Phosphoacetylglucosamine mutase (Os07g0195400) in Oryza sativa [Q6ZDQ1]

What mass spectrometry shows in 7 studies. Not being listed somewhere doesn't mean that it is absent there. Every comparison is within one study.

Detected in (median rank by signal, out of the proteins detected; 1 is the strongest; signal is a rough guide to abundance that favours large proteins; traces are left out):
  leaf (Oryza sativa with Magnaporthe oryzae); no. 660 of 2300 (1 study)
  leaf; no. 1100 of 6200 (5 studies, 820 to 3000)
  seed; no. 1600 of 6000 (1 study)
  shoot; no. 1500 of 4300 (1 study)
  shoot (Oryza sativa with Rhizoctonia solani); no. 1500 of 4300 (1 study)
  seedling; no. 1700 of 4200 (1 study)